MSRA2-1, Peptide methionine sulfoxide reductase A2-1 in Oryza sativa

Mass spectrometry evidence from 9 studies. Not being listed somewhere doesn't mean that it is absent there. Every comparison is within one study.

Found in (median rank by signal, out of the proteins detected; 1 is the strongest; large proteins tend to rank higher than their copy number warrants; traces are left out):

leaf (Oryza sativa with Magnaporthe oryzae) [no. 170 of 2300 (1 study)]
leaf [no. 740 of 6800 (6 studies, 370 to 1700)]
seedling [no. 1100 of 4200 (1 study)]
shoot [no. 1700 of 4300 (1 study)]
anther [no. 1200 of 2000 (1 study)]
shoot (Oryza sativa with Rhizoctonia solani) [no. 1900 of 4300 (1 study)]
seed [no. 2300 of 6000 (1 study)]

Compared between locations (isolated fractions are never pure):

Oryza sativa; seed vs leaf: 6.3× lower (n=3)